**At5g27670 – Probable histone H2A.5 in Arabidopsis thaliana**

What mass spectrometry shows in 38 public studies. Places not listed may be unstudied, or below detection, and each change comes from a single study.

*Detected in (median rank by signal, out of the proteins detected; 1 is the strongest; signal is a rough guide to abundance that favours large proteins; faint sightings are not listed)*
- embryo [#230 of 1900 (1 study)]
- seedling (Arabidopsis thaliana with Actinacidiphila bryophytorum) [#390 of 2400 (1 study)]
- seedling (Arabidopsis thaliana with Actinacidiphila cocklensis) [#410 of 2400 (1 study)]
- seed [#750 of 7800 (1 study)]
- rosette [#620 of 3600 (2 studies, 380 to 850)]
- mature pollen [#640 of 3700 (1 study)]
- whole plant [#1000 of 4600 (3 studies, 990 to 1600)]
- leaf [#880 of 3500 (4 studies, 150 to 2200)]
- cultured cells [#1200 of 5100 (2 studies, 550 to 1900)]
- cell suspension culture [#1200 of 4800 (1 study)]
- seedling [#1200 of 3800 (11 studies, middle half 540 to 1900)]
- root [#1700 of 7100 (4 studies, 220 to 2300)]
- shoot [#2500 of 6000 (3 studies, 1600 to 2800)]

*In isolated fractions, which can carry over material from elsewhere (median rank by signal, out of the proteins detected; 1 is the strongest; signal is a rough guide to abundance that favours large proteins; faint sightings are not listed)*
- leaf nuclei, nuclear extract [#58 of 1600 (1 study)]
- inflorescence, nuclei-enriched extract [#110 of 3200 (1 study)]
- shoot, thylakoids [#110 of 2600 (1 study)]
- leaf, cell wall [#520 of 2300 (1 study)]
- chloroplasts [#670 of 3700 (1 study)]
- seed, monosomes [#1400 of 6300 (1 study)]
- seed, polysomes [#1300 of 5300 (1 study)]

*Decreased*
- 300 mM mannitol vs control, 24 h — roots of Arabidopsis thaliana Col-0 seedlings — 2.1-fold (n=4)
- Cvi-0 vs Col-0, imbibed seeds, monosomal fraction — seeds of Arabidopsis thaliana accession Cvi-0 vs seeds of Arabidopsis thaliana accession Col-0 — 24-fold (n=3)
- Cvi-0 vs Col-0, imbibed seeds, polysomal fraction — seeds of Arabidopsis thaliana accession Cvi-0 vs seeds of Arabidopsis thaliana accession Col-0 — 4.4-fold (n=3)
- gun1-101 clpc1 double mutant (20 days) vs wild type (11 days) — seedlings of Arabidopsis thaliana Col-0 — 1.5-fold (n=3)
- 48 h phosphate resupply vs continued phosphate starvation — shoots of Arabidopsis thaliana seedlings — 2.9-fold (n=4)
- carbon starvation vs control with carbon — Arabidopsis thaliana Col-0 plants — 2.5-fold (n=4)
- nitrogen starvation vs control with nitrogen — Arabidopsis thaliana Col-0 plants — 2-fold (n=4)
- carbon starvation vs control with carbon, in atg7 knockout — Arabidopsis thaliana plants — quantified only in atg7 control (n=4)
- carbon starvation vs control with carbon, in atg8 nine-gene mutant — Arabidopsis thaliana plants — quantified only in atg8 control (n=4)

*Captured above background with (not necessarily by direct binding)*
- FUL-GFP pull-down vs control anti-GFP IP without FUL-GFP — anti-GFP immunoprecipitates from nuclei of inflorescence meristems of Arabidopsis thaliana 35S:AP1-GR ap1 cal plants — quantified only in IM FUL-GFP IP (n=2)
- histone H2B-TurboID pull-down vs nuclear TurboID-YFP control — biotin-labelled streptavidin pull-downs from transgenic Arabidopsis thaliana seedlings expressing nuclear TurboID-YFP — 15-fold (n=3)
- TurboID-ROP6 pull-down vs TurboID-YFP alone, both IAA-treated — streptavidin pull-downs from 7-day-old Arabidopsis thaliana seedlings expressing TurboID-Venus-ROP6 vs streptavidin pull-downs from 7-day-old Arabidopsis thaliana seedlings expressing TurboID-YFP — 5.5-fold (n=3)